**RAC1 – Rho family GTPase, Candida albicans**

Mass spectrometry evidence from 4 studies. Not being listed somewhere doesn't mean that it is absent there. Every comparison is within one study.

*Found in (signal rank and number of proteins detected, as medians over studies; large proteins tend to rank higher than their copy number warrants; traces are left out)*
- cultured cells  #650 of 4300 (1 study)
- bone marrow-derived macrophages (Mus musculus with Candida albicans)  #3100 of 9300 (1 study)

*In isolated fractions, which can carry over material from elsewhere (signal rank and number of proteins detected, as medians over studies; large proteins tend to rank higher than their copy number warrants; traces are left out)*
- cultured cells, mitochondria  #510 of 2000 (1 study)

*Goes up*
- YNB-NAG vs YNB minimal medium — Candida albicans SC5314 cells — 2.7-fold (n=4)
- Lee medium vs YNB minimal medium — Candida albicans SC5314 cells — 2.5-fold (n=4)
- Spider medium vs YNB minimal medium — Candida albicans SC5314 cells — 2.4-fold (n=4)